H2AW Core histone macro-H2A, Salmo salar

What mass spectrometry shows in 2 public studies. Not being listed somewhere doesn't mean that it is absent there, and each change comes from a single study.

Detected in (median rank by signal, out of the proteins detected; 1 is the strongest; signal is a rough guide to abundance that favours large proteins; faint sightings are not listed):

pituitary gland	no. 45 of 9400 (1 study)
telencephalon	no. 87 of 9700 (1 study)
cerebellum	no. 91 of 9300 (1 study)
optic tectum	no. 160 of 9400 (1 study)
medulla oblongata	no. 300 of 9100 (1 study)
skin mucus	no. 170 of 860 (1 study)